== serine O-acetyltransferase (ZMO1730), Zymomonas mobilis ==

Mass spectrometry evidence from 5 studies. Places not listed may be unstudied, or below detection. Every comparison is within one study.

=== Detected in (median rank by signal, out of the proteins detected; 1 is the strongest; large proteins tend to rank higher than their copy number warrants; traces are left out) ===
• cultured cells | #920 of 1500 (5 studies, 740 to 1000)

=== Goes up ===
• 0.3 M ethanol vs untreated minimal medium [Zymomonas mobilis ZM4 cultures grown anaerobically]: 1.6x (n=3)
• 0.6 M ethanol vs untreated minimal medium [Zymomonas mobilis ZM4 cultures grown anaerobically]: 1.5x (n=3)

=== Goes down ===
• 25% hydrolysate vs minimal medium [Zymomonas mobilis ZM4 cultures grown anaerobically]: 1.6x (n=3)
• 50% hydrolysate vs minimal medium [Zymomonas mobilis ZM4 cultures grown anaerobically]: 1.7x (n=3)
• 0.15 M isobutanol vs untreated minimal medium [Zymomonas mobilis ZM4 cultures grown anaerobically]: 2x (n=4)